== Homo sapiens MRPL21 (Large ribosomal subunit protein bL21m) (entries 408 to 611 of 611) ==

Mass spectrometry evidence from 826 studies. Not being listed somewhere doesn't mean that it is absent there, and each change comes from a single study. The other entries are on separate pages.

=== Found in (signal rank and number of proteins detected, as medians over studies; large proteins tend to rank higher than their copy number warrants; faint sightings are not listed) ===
- CD34+ hematopoietic stem/progenitor cells  rank 3800 of 7000 (1 study)
- peripheral blood AML blasts  rank 3300 of 5500 (1 study)
- SK-MEL-239 cells  rank 3100 of 4700 (1 study)
- Huh7 cells (Homo sapiens with MERS coronavirus)  rank 3700 of 6900 (1 study)
- exocrine pancreas parenchyma  rank 3500 of 5900 (1 study)
- brain  rank 3700 of 6300 (1 study)
- SK-N-SH cells (Homo sapiens with Severe acute respiratory syndrome coronavirus 2)  rank 3100 of 4600 (1 study)
- differentiated neural progenitor cells  rank 3500 of 5900 (1 study)
- 1321N1 cells  rank 4800 of 11000 (1 study)
- LPS141 cells  rank 3800 of 6600 (1 study)
- D283 Med cells  rank 4500 of 9600 (1 study)
- iPSC-derived neural cells  rank 4200 of 8300 (1 study)
- astrocytes (Homo sapiens with Human immunodeficiency virus 1 with Severe acute respiratory syndrome coronavirus 2)  rank 3500 of 5600 (1 study)
- HCT-15 cells  rank 3600 of 5900 (2 studies, 2800 to 4300)
- liver sinusoidal endothelial cells  rank 3900 of 6800 (1 study)
- prefrontal cortex  rank 4300 of 8500 (1 study)
- HCCLM3 cells  rank 3600 of 5800 (1 study)
- synovial fibroblasts  rank 3600 of 6000 (1 study)
- craniopharyngioma  rank 3400 of 5300 (1 study)
- MOLT-4 cells  rank 3500 of 5600 (2 studies, 2800 to 4300)
- aortic smooth muscle cells  rank 3500 of 5300 (1 study)
- transplanted colon organoids  rank 3300 of 4700 (1 study)
- SKOV3-IP1 cells  rank 3800 of 6300 (1 study)
- HPNE cells  rank 3400 of 4900 (1 study)
- HPAF-II cells  rank 3400 of 4900 (1 study)
- MRC-5 cells  rank 3700 of 5900 (1 study)
- double-positive cells  rank 3700 of 5800 (1 study)
- medulloblastoma  rank 4300 of 7700 (2 studies, 3700 to 4800)
- OVCAR-8 cells  rank 3800 of 6000 (1 study)
- Capan-2 cells  rank 3400 of 4900 (1 study)
- brain organoids (Homo sapiens with Oropouche virus)  rank 3500 of 5200 (1 study)
- LM3 cells  rank 3600 of 5300 (1 study)
- MRC-5 cells (Homo sapiens with Simian adenovirus Y25 with Severe acute respiratory syndrome coronavirus 2)  rank 3800 of 5900 (1 study)
- neurons  rank 3700 of 5800 (1 study)
- A549 cells (Homo sapiens with Simian adenovirus Y25 with Severe acute respiratory syndrome coronavirus 2)  rank 3900 of 6400 (1 study)
- astrocytes (Homo sapiens with Severe acute respiratory syndrome coronavirus 2)  rank 3700 of 5600 (1 study)
- U937 cells  rank 4100 of 6800 (2 studies, 3900 to 4300)
- ME-1 cells  rank 3800 of 5800 (1 study)
- cultured adipocytes  rank 3900 of 6000 (1 study)
- renal proximal tubular epithelial cells (Homo sapiens with BK polyomavirus)  rank 4000 of 6400 (1 study)
- kidney tubular epithelial cells  rank 4800 of 9200 (1 study)
- cortical organoids  rank 3900 of 6100 (1 study)
- renal proximal tubular epithelial cells  rank 4000 of 6400 (1 study)
- OCI-Ly1 cells  rank 4500 of 7900 (1 study)
- naive T cells  rank 3700 of 5400 (1 study)
- Hep3B2.1-7 cells  rank 4100 of 6600 (1 study)
- melanoma  rank 4300 of 7300 (3 studies, 2200 to 4900)
- iPSC-derived microglia  rank 4100 of 6500 (3 studies, 1800 to 4200)
- U1 cells (Homo sapiens with Human immunodeficiency virus 1)  rank 4100 of 6400 (1 study)
- TEX cells  rank 4200 of 6800 (1 study)
- SD-1 cells  rank 3900 of 5700 (1 study)
- OV81.2 cells  rank 4400 of 7200 (1 study)
- peripheral blood mononuclear cells  rank 4000 of 6100 (4 studies, 2000 to 4400)
- ARPE-19 cells  rank 4200 of 6600 (2 studies, 2900 to 5500)
- HFFF-TERT fibroblasts (Homo sapiens with Vaccinia virus)  rank 4300 of 6900 (2 studies, 3800 to 4800)
- Ewing sarcoma xenograft tumors (Homo sapiens with Mus musculus)  rank 3900 of 5600 (1 study)
- placenta barrier model  rank 4400 of 7200 (1 study)
- esophagus  rank 4100 of 6000 (1 study)
- HFFF-TERT fibroblasts  rank 4400 of 6900 (2 studies, 3800 to 4900)
- hepatic stellate cells  rank 4200 of 6400 (1 study)
- OCI-AML2 cells  rank 4100 of 6100 (1 study)
- MEL202 R625G-DEG cells  rank 4700 of 7900 (1 study)
- MCF7 and T47D cells  rank 4600 of 7400 (1 study)
- NB4 cells  rank 4100 of 6000 (1 study)
- NALM-6 cells  rank 4800 of 8100 (1 study)
- iPSC-derived neuronal cells  rank 4700 of 7600 (1 study)
- GAMG cells  rank 4600 of 7000 (2 studies, 4500 to 4600)
- lentoid bodies  rank 5100 of 8700 (1 study)
- SNU-C5 cells (Homo sapiens with Escherichia coli)  rank 5300 of 9100 (1 study)
- iPSC-derived midbrain progenitor cells  rank 4500 of 6700 (1 study)
- SNU-C5 cells  rank 5000 of 8000 (1 study)
- GSC456 glioblastoma stem cells  rank 4800 of 7000 (1 study)

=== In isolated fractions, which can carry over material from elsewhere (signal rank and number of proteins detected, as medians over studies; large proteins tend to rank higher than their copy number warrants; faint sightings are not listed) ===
- HEK293T cells, mitoribosomes  rank 32 of 580 (1 study)
- melanoma cells, 40S ribosomal subunits  rank 86 of 460 (1 study)
- SH-SY5Y cells, mitochondria  rank 280 of 3000 (1 study)
- HEK293T cells, mitochondria  rank 290 of 2800 (3 studies, 190 to 300)
- mammary epithelial cells, ribosomes  rank 170 of 880 (1 study)
- U2OS cells, mitochondria-enriched membranes  rank 480 of 3900 (1 study)
- HEK293 cells, mitochondria  rank 470 of 3600 (6 studies, 78 to 1100)
- induced pluripotent stem cells, mitochondria-enriched membranes  rank 460 of 3300 (1 study)
- K562 cells, mitochondria soluble fraction  rank 380 of 2200 (1 study)
- U2OS cells, mitochondrial membranes  rank 530 of 3600 (1 study)
- HCT116 cells, mitochondria  rank 500 of 2700 (1 study)
- RT4 cells, amyloid fraction  rank 360 of 1300 (1 study)
- MDA-MB-231 cells, membranes  rank 690 of 4300 (1 study)
- HEK293 cells, polysome fractions 9-10  rank 660 of 2900 (1 study)
- fibroblasts, mitochondria-enriched membranes  rank 710 of 3100 (1 study)
- K562 cells, mitochondria  rank 800 of 3100 (1 study)
- HEK293F cells, microsomes  rank 860 of 3500 (1 study)
- MM.1S cells, cell surface  rank 830 of 2900 (1 study)
- IMR-90 cells, insoluble fraction  rank 1400 of 7300 (1 study)
- IMR-90 cells, soluble fraction  rank 1600 of 7100 (1 study)
- engineered vascular tissue, ECM-enriched extract (guanidine)  rank 1700 of 7800 (1 study)
- HCT116 cells, nucleus  rank 1400 of 4700 (1 study)
- engineered vascular tissue, soluble extract  rank 2400 of 8100 (1 study)

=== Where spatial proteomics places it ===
- mitochondrion  U2OS cells, Flp-In 293 cells, MRC-5 cells, fibroblasts, HFFF2 cells, HEK293 cells, SGBS adipocytes, iNeurons, A549 cells

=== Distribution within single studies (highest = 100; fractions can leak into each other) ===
- SK-BR-3 cells 100, LCC2 cells 77, MCF7 cells 70, HCC1569 cells 64, down to HCC1937 cells 53
- HCC2157 cells 100, MDA-MB-231 cells 76, MDA-MB-453 cells 73, MDA-MB-468 cells 69, down to HCC1937 cells 55
- TT cells 100, KYSE-270 cells 93, SU.86.86 cells 78, COR-L24 cells 36
- fractions of trophectoderm stem cells: nanovesicles 100, whole 15
- CAL-33 cells 100, SK-N-AS cells 83, HEK293T cells 80, Jurkat cells 46
- HepG2 cells 100, HuH-1 cells 80, HuH-6 cells 69, Hep3B cells 67, down to SNU-387 cells 45
- PANC-1 cells 100, AsPC-1 cells 98, HPAC cells 80, Panc 10.05 cells 76, down to SW1990 cells 34
- HepG2 cells 100, HuH-1 cells 80, PH5CM-LTb1 cells 75, Huh-6 cells 68, down to SNU-387 cells 44
- fractions of MDA-MB-231 cells: motile vesicles 100, blebbisomes 62, large extracellular vesicles 29, small extracellular vesicles 1

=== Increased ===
- primary B cells isolated from human peripheral blood and cultured | EBV infection (4 days) vs uninfected | 1.5-fold (n=3)
- primary B cells isolated from human peripheral blood and cultured | EBV infection (28 days) vs uninfected | 1.5-fold (n=3)
- adipocytes differentiated in culture from stromal vascular fraction cells of human subcutaneous adipose tissue | rosiglitazone vs solvent control | 2.3-fold (n=7)
- 3D spheroids of primary human hepatocytes | serum-free substitute vs fetal bovine serum at seeding, 1 week culture | 2-fold (n=4)
- human HMC3 microglial cells | narciclasine (24 h) vs DMSO | 1.6-fold (n=3)
- human HMC3 microglial cells | Torin2 (24 h) vs DMSO | 1.5-fold (n=3)
- human KOLF2.1J iPSCs differentiated into neurons in culture | day 7 of neuronal differentiation vs undifferentiated iPSCs | 1.6-fold (n=5)
- human NGN3-inducible iPSC-derived neurons (NGN3m line) differentiated in culture | day 5 vs day 3 of doxycycline-induced NGN3 differentiation | 1.7-fold (n=3)
- human Ff-I01 iPSCs differentiated into hepatocyte-like cells in 2D culture | day 17 of differentiation vs day 0 iPSCs | 1.7-fold (n=2)
- human K562 cells with SNORD127 gene inactivated | PMA vs untreated, in SNORD127-inactivated cells | 2.1-fold (n=3)
- human K562 chronic myeloid leukemia cells and their imatinib-resistant derivative ImR | imatinib-resistant ImR vs parental K562, both drug-free | 1.9-fold (n=4)
- immortalized human KM155C25 skeletal muscle satellite cells | differentiation day 3 (72 h) vs proliferating myoblasts (day -1) | 1.3-fold (n=3)
- liver tissue from patients with hepatocellular carcinoma | hepatocellular carcinoma tumor vs adjacent non-tumor tissue | 2.6-fold (n=124)
- immune cell-depleted cell pellets (tumor, hepatocyte and stromal cells) from liver tissue of patients with hepatocellular carcinoma | hepatocellular carcinoma tumor vs adjacent non-tumorous liver | 1.8-fold (n=29)
- human LNCaP prostate cancer cells vs human RWPE-1 benign prostate epithelial cells | LNCaP prostate cancer cells vs benign RWPE-1 cells, both in MEM | 1.6-fold (n=3)
- human MM.1S multiple myeloma cells | E14 (1 µM, 18 h) vs DMSO | 1.8-fold (n=4)
- surface proteins of human monocyte-derived macrophages differentiated in culture from CD14+ blood monocytes | interferon gamma (M1 polarisation) vs M-CSF-only control | 1.8-fold (n=2)
- pancreatic cells differentiated in vitro from human embryonic stem cell line HUES8 | day 59 duct-like organoids vs day 13 pancreatic progenitors | 1.3-fold (n=3)
- human THP-1 cells | Semliki Forest virus infection vs mock | 1.8-fold (n=4)
- PMA-differentiated human THP-1 macrophages | MVA infection (12 h) vs mock-infected (12 h) | 1.6-fold (n=2)
- PMA-differentiated human THP-1 macrophages | MVA infection with cytosine arabinoside (12 h) vs mock-infected (12 h) | 1.6-fold (n=2)
- human WaGa Merkel cell carcinoma cells | TA shRNA knockdown vs no knockdown, both with doxycycline for 9 days | 1.6-fold (n=3)

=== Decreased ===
- human A549 lung carcinoma cells | 4 Gy ionizing radiation vs unirradiated, both control siRNA | 4.5-fold (n=3)
- human stem cell-derived lung alveolar type II epithelial cells | nsp15 K290A EndoU mutant vs wild-type SARS-CoV-2 (72 h) | 1.6-fold (n=3)
- differentiated polarized monolayers of human ARPE-19 cells | LPS (24 h) vs untreated | 2.4-fold (n=3)
- human ASC/TERT1 adipose-derived mesenchymal stem cells carrying a control shRNA vector | osteogenic induction for 14 days vs growth medium (day 0), control shRNA cells | 1.5-fold (n=3)
- human BT-549 breast cancer cells vs human MCF-10A breast epithelial cells | BT-549 triple-negative breast cancer cells vs non-tumorigenic MCF-10A cells | 3.1-fold (n=9)
- human BxPC-3 pancreatic ductal adenocarcinoma cells | RS-35d (20 µM, 24 h) vs DMSO vehicle | 1.8-fold (n=3)
- cultured human cancer cells | IMT1 (48 h) vs untreated | 1.8-fold (n=5)
- cultured human cancer cells | IMT1 (96 h) vs untreated | 2-fold (n=5)
- engineered cardiac microtissues from human embryonic stem cell-derived cardiomyocytes and fibroblasts | hESC-macrophage engraftment vs no macrophages, day 3 | 2.8-fold (n=7)
- human cerebral organoids derived from stem cells | day 43 vs day 0 of differentiation | 1.5-fold (n=4)
- human cerebral organoids derived from stem cells | day 70 vs day 0 of differentiation | 1.6-fold (n=4)
- human cerebral organoids derived from stem cells | day 120 vs day 0 of differentiation | 1.8-fold (n=4)
- human DLD-1 colon cancer cells | 20 µM berberine vs DMSO control | 2-fold (n=3, technical repeats)
- human DLD-1 colon cancer cells | 40 µM berberine vs DMSO control | 2-fold (n=3, technical repeats)
- human DU145 prostate cancer cells | GC7 vs untreated | quantified only in DU145 control (n=3)
- embryoid bodies differentiated from human H9 embryonic stem cells vs human H9 embryonic stem cells | embryoid body differentiation vs undifferentiated stem cells | 1.3-fold (n=3)
- human HEK293 Flp-In T-REx cells | ATP5MG-tFT expression vs no fusion protein | 1.5-fold (n=4)
- human HEK293 cells | MFN2 knockout vs wild type | 1.6-fold (n=5)
- human HEK293 cells | COX6B1 knockout vs wild type | 2.3-fold (n=3)
- human HEK293 cells | ATP5F1B knockout vs wild type | 2.3-fold (n=3)
- human HEK cells with inducible His-tagged SPG7 | doxycycline-induced SPG7 E409Q vs uninduced (DMSO) | 1.6-fold (n=5)
- human HEK293T cells | chronic heat stress 39 °C for 4 days vs 37 °C, Hsp90α knockout | 2.1-fold (n=3)
- human HEK293T cells | chronic heat stress 39 °C for 4 days vs 37 °C, Hsp90β knockout | 1.8-fold (n=3)
- CD34-positive hematopoietic stem cells from mobilized peripheral blood of healthy donors, expanded in vitro | 14 days on 2D polystyrene vs day 0 | 1.8-fold (n=4)
- immature hepatocytes (day 16 of differentiation) derived from human embryonic stem cells | HNF4A DNA-binding domain deletion vs wild type, at day 16 | 1.7-fold (n=4)
- human hTERT RPE-1 retinal pigment epithelial cells | ionizing radiation-induced senescence vs proliferating cells | 1.6-fold (n=4)
- human Huh7 hepatoma cells | SARS-CoV infection (24 h) vs mock | 1.4-fold (n=3)
- human imBMEP-A immortalized bone marrow erythroid progenitor cells | day 7 vs day 0 of differentiation | 2.5-fold (n=8)
- human hiPSC-derived Ngn2-induced neurons vs human hiPSCs | Ngn2-induced neurons (18 days) vs hiPSCs | 2.3-fold (n=2)
- human iPSC-derived NGN2-induced glial-free excitatory neurons (igNeurons) differentiated from iPSCs | 9 days of differentiation vs undifferentiated iPSCs | 1.7-fold (n=3)
- human induced pluripotent stem cells 201B7 vs human dermal fibroblasts HDF1388 in culture | iPSC 201B7 vs parental dermal fibroblasts | 2.4-fold (n=3)
- lysosomes isolated by Lyso-IP from human K562 CRISPRi cells (total lysosomal extract) | MYLIP knockdown vs non-targeting control | 1.4-fold (n=3)
- membrane proteins from human lung adenocarcinoma cell lines | CL1-5 cell line vs CL1-0 cell line | 1.8-fold (n=3)
- human MCF10A cells | TGF-β1 (10 days) vs untreated | 1.3-fold (n=2)
- human MCF7 breast cancer cells | long-term estrogen-deprived (LTED) cells in their own estrogen-free medium vs parental cells in normal medium | 1.5-fold (n=3)
- human MDA-MB-231 triple-negative breast cancer cells | TR-57 (150 nM, 48 h) vs DMSO vehicle | 2.8-fold (n=11)
- human MDA-MB-231 breast cancer cells vs human MCF-10A breast epithelial cells | MDA-MB-231 triple-negative breast cancer cells vs non-tumorigenic MCF-10A cells | 3.9-fold (n=9)
- human ReNcell neural stem cells differentiated into neurons | day 8 vs day 0 of neuronal induction, 2D culture | 1.5-fold (n=2)
- human ReNcell neural stem cells differentiated into neurons | day 18 vs day 0 of neuronal induction, 2D culture | 1.4-fold (n=2)
- in vitro differentiated human SGBS adipocytes | 10 µM TBBPA vs DMSO (8 days) | 3-fold (n=4)
- human SUM159 breast cancer cells | MZ1-resistant vs parental | 1.8-fold (n=4)

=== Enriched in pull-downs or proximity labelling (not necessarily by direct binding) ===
- GFP pull-downs from chromatin-enriched fractions of human cells | mutant GFP-ELOF1 pull-down vs GFP alone, untreated | quantified only in ELOF1 mutant (n=4)
- GFP pull-downs from chromatin-enriched fractions of human cells | mutant GFP-ELOF1 pull-down vs GFP alone, after UV | quantified only in ELOF1 mutant UV (n=4)
- RNA pull-downs from nuclear extract of human cultured cells | AMANZI G RNA pull-down vs sense control RNA pull-down | quantified only in AMANZI G (n=3)
- Sid-bait resin pull-downs from human cultured cells | Sid bait pull-down vs resin without bait, monensin-treated cells | quantified only in monensin, Sid (n=3)
- streptavidin pull-downs of biotinylated proteins from human Flp-In T-REx 293 cells expressing FLAG-TurboID constructs | FLAG-TurboID-UPF1 vs FLAG-TurboID alone, in SMG7 knockout cells with SMG5 knockdown | quantified only in UPF1 KO+SMG5 KD (n=3)
- immunoprecipitates from cytoplasmic extracts of human HCT116 cells | hnRNP U immunoprecipitation vs control IgG | quantified only in hnRNP U IP (n=4)
- immunoprecipitates from human HCT116 colon carcinoma cells | anti-p62 immunoprecipitation vs IgG control, tetrasomy 5 cells with bafilomycin A1 | quantified only in 5/4 p62 BafA1 (n=4)
- APEX proximity-labelling streptavidin pull-downs from human HEK293 cells expressing mu-opioid receptor | EYA4-APEX vs cytosolic APEX | 5-fold (n=3)
- Strep-Tactin pull-downs from human HEK293 Jump-In cells expressing Strep-HA tagged bait | SLC6A8 wild-type pull-down vs GFP alone | 8.4-fold (n=2)
- GFP-Trap pull-downs from human HEK293 cells overexpressing EGFP-tagged constructs | EGFP-MAST1 truncation mast27 pull-down vs EGFP alone | quantified only in MAST1 trunc 27 (n=3)
- anti-FLAG pull-downs from human HEK293T cells | NDUFAB1-FLAG pull-down vs wild-type control pull-down | 5.5-fold (n=3)
- anti-FLAG pull-downs from mitochondria of human HEK293T Flp-In T-REx cells | GTPBP5::FLAG pull-down vs control HEK293T FLAG pull-down | 11-fold (n=2)
- Strep-Tactin pull-downs from human HEK293T cell lysate | H1.2 pull-down vs empty beads | 53-fold (n=3)
- Strep-tag pull-downs from human HEK293T cell lysate with recombinant H1.2 bait vs Strep-tag pull-downs from human HEK293T cell lysate with no bait protein | H1.2 pull-down vs beads only | 200-fold (n=3)
- anti-FLAG pull-downs from human HEK293T cells | Flag-YTHDC1 pull-down vs empty vector pull-down | 4-fold (n=3)
- anti-HA pull-downs from human Huh7.5 hepatoma cells | HA-tagged IGF2BP2 pull-down vs empty-vector control pull-down, mock-infected | quantified only in IGF2BP2 mock (n=5)
- anti-HA pull-downs from human Huh7.5 hepatoma cells | HA-tagged IGF2BP2 pull-down vs empty-vector control pull-down, Zika virus-infected | quantified only in IGF2BP2 ZIKV (n=5)
- ChIRP pull-downs with HOTAIR probes from UV-crosslinked human MCF7 cells vs ChIRP pull-downs with LacZ control probes from UV-crosslinked human MCF7 cells | HOTAIR probe pull-down vs LacZ probe pull-down | quantified only in HOTAIR (n=3)
- RIME pull-downs from human MCF7 cells | anti-ER pull-down vs rabbit IgG, both Nutlin-treated | 2.4-fold (n=4)
- anti-GFP pull-downs from human MDA-MB-231 cells expressing SRSF7-GFP vs anti-GFP pull-downs from human MDA-MB-231 cells expressing GFP | SRSF7-GFP pull-down vs GFP alone, both with DMSO-free untreated cells | 9.9-fold (n=4)
- ChIRP pull-downs from human OMM1 uveal melanoma cells | SAMMSON probe pull-down vs LacZ control probe pull-down | quantified only in SAMMSON probe (n=3)
- streptavidin pull-downs from patient-derived glioblastoma culture U3047MG | endocytosed biotinylated capture vs control capture, hypoxia | 3.3-fold (n=3)

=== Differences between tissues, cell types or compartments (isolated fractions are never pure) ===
- archival FFPE triple-negative breast cancer tissue, laser-microdissected cellular neighborhoods | immune-enriched vs tumor-enriched cellular neighborhood | 2.4-fold lower (n=4)
- Homo sapiens CD4+ T cells | membrane/organelle fraction vs cytosol, resting cells | 5.8-fold higher (n=3)
- Homo sapiens foreskin fibroblasts | nuclear vs cytoplasmic fraction, mock-infected | 2.8-fold lower (n=3)
- Homo sapiens | HCT116 vs HCT15 cells, both with BSA vehicle | 1.6-fold higher (n=6)
- Homo sapiens HEK293F cells | nuclear fraction vs cytoplasmic fraction | 2-fold higher (n=4)
- human HEK293T cells expressing cleavable epitope-tagged REEP5 | microsomes vs cell lysate | 1.7-fold lower (n=3)
- Homo sapiens | HepG2 cells vs PH5CH hepatocytes | 1.7-fold higher (n=3)
- Homo sapiens iPSC-derived cortical neurons | neurites vs somata, wild-type ZNF804A | 2.3-fold lower (n=5)
- extracellular vesicles from human MDA-MB-231 breast cancer cells | MoVes vs small EVs | 80-fold higher (n=3)
- human neural stem cells | nucleus vs whole cell input | 1.8-fold lower (n=4)
- human neural stem cells | nucleus vs cytosol | 1.7-fold lower (n=4)
- Homo sapiens | islets vs exocrine tissue, non-pregnant | 1.6-fold higher (n=6)
- Homo sapiens | SCC-25 cells vs HSC-6 cells | 1.7-fold lower (n=3)
- Homo sapiens | whole adipose tissue vs stromal vascular fraction | 5.8-fold higher (n=7)